**NP_001230567.1, maleylacetoacetate isomerase in Sus scrofa**

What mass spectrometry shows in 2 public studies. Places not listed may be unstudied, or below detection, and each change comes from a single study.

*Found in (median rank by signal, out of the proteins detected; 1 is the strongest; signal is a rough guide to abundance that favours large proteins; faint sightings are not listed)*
- heart; rank 610 of 1300 (2 studies, 400 to 820)
- skeletal muscle (upper arm); rank 960 of 1600 (1 study)
- skeletal muscle (thigh); rank 1100 of 1700 (1 study)

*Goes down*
- skeletal muscle of domestic pigs; DMD exon 52 deletion vs wild type, younger than 1 week: 1.8x (n=4)